**Oryza sativa Os02g0109800 (Kinesin light chain-like protein) [Q6Z901]**

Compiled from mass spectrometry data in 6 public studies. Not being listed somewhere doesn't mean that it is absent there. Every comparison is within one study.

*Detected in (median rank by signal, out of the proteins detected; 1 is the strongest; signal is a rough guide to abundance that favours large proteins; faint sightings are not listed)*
shoot (Oryza sativa with Rhizoctonia solani) — no. 700 of 4300 (1 study)
shoot — no. 730 of 4300 (1 study)
leaf — no. 2700 of 7500 (3 studies, 1900 to 3300)
seedling — no. 2300 of 4200 (1 study)

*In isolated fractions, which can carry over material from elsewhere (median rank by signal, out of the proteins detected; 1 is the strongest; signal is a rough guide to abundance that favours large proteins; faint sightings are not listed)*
etiolated seedling, plasma membrane — no. 65 of 1500 (1 study)
leaf sheath, plasma membrane — no. 80 of 1900 (1 study)
leaf, plasma membrane — no. 180 of 2000 (1 study)
shoot, extracellular vesicles — no. 740 of 3900 (1 study)
shoot, extracellular vesicles (Oryza sativa with Rhizoctonia solani) — no. 810 of 3300 (1 study)

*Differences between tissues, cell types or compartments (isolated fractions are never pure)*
Oryza sativa; seed vs leaf: 2.1x lower (n=3)